Title: Triticum aestivum LOC123097498 – 40S ribosomal protein S21 [W5EL62]

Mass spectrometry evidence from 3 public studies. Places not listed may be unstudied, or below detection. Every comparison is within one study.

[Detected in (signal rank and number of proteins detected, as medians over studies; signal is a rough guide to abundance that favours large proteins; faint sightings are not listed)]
leaf  #750 of 4100 (1 study)
aleurone  #330 of 810 (1 study)
sub-aleurone  #400 of 710 (1 study)
root  #1300 of 6100 (1 study)
endosperm transfer cells  #580 of 900 (1 study)
starchy endosperm  #580 of 830 (1 study)

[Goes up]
drought (20% PEG-6000, 8 days) vs control [leaves of hydroponically grown wheat seedlings (cultivar Leningradskaya 6)]: 1.7x (n=3)